== Lectin-like protein (LLP) in Arabidopsis thaliana ==

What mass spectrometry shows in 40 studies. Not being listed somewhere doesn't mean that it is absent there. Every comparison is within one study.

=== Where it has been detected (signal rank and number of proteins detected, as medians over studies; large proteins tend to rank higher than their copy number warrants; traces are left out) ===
* leaf epidermis — rank 340 of 3700 (1 study)
* leaf epidermis (Arabidopsis thaliana with Fusarium graminearum) — rank 430 of 3600 (1 study)
* leaf trichomes — rank 230 of 940 (1 study)
* leaf — rank 660 of 2600 (13 studies, middle half 420 to 950)
* whole plant — rank 910 of 4600 (3 studies, 330 to 950)
* seedling (Arabidopsis thaliana with Actinacidiphila bryophytorum) — rank 800 of 2400 (1 study)
* seedling (Arabidopsis thaliana with Actinacidiphila cocklensis) — rank 880 of 2400 (1 study)
* rosette — rank 1000 of 3100 (4 studies, 540 to 2300)
* shoot — rank 1600 of 4400 (5 studies, 1100 to 1800)
* seedling — rank 1900 of 4500 (4 studies, 860 to 4100)

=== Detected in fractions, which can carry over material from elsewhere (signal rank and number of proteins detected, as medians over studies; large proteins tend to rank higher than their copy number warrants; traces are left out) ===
* rosette, apoplast — rank 29 of 820 (1 study)
* leaf nuclei, nuclear extract — rank 120 of 1600 (1 study)
* leaf, soluble fraction — rank 220 of 790 (1 study)
* chloroplasts — rank 520 of 3700 (1 study)
* leaf, cell wall — rank 450 of 2300 (1 study)

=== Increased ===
* combined high light and chilling stress (72 h) vs control conditions, in Col-0 — rosette leaves of Arabidopsis thaliana Col-0 plants — 2.2-fold (n=3)
* ciaf1-1 mutant vs wild type Col-0 — leaves of mature rosette of Arabidopsis thaliana — 1.3-fold (n=2)
* pNHP1 line vs wild type — leaves of 28-day-old Arabidopsis thaliana plants — 5.1-fold (n=3)
* pNHP2 line vs wild type — leaves of 28-day-old Arabidopsis thaliana plants — 5.5-fold (n=3)
* gnat7 knockout vs wild type — rosette leaves of 7-week-old Arabidopsis thaliana Col-0 plants grown in short days — 1.8-fold (n=4)
* cold acclimation vs non-acclimated — apoplastic cell wall-associated proteins extracted with CaCl2 from rosettes of Arabidopsis thaliana accession Col-0 — 4.6-fold (n=4)
* cold acclimation vs non-acclimated — apoplastic cell wall-associated proteins extracted with CaCl2 from rosettes of Arabidopsis thaliana accession N14 — 1.8-fold (n=4)
* snap33-1 mutant vs wild type — 12-day-old Arabidopsis thaliana seedlings — 16-fold (n=3)
* var1-1 mutant vs wild type, under cold stress at 12 °C — whole Arabidopsis thaliana plants — 9.3-fold (n=3)

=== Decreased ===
* simultaneous copper and iron deficiency vs control — rosette leaves of hydroponically grown Arabidopsis thaliana Col-0 plants — 2-fold (n=4)
* cold (5 °C, 7 days) in the dark vs 20 °C at standard light, both with dexamethasone — leaves of hydroponically grown Arabidopsis thaliana plants carrying dexamethasone-inducible Agrobacterium ipt (DEX:IPT) — 1.8-fold
* deg1 mutant vs wild type, normal light — leaves of 5-week-old Arabidopsis thaliana Col-0 plants — 2.1-fold (n=4)
* deg158 triple mutant vs wild type, normal light — leaves of 5-week-old Arabidopsis thaliana Col-0 plants — 1.9-fold (n=4)
* chs5 mutant vs Col-0 wild type, both mock-inoculated — axenic Arabidopsis thaliana seedlings grown in vitro for 24 days — 5.1-fold (n=3)
* ctu2 mutant vs wild type — shoots of 15-day-old Arabidopsis thaliana seedlings — 1.8-fold (n=6)
* proUBQ10::sfGFP-MfnG (OMY-producing) vs wild type — shoots of 14-day-old Arabidopsis thaliana seedlings grown on MS Gelzan plates — 1.7-fold (n=3)

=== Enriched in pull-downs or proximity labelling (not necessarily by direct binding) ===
* AtGRP7 RNA bait pull-down vs empty beads — AtGRP7 RNA-bait pull-downs from nuclear protein extract of Arabidopsis thaliana seedlings vs empty-bead pull-downs from nuclear protein extract of Arabidopsis thaliana seedlings — 2.3-fold (n=4)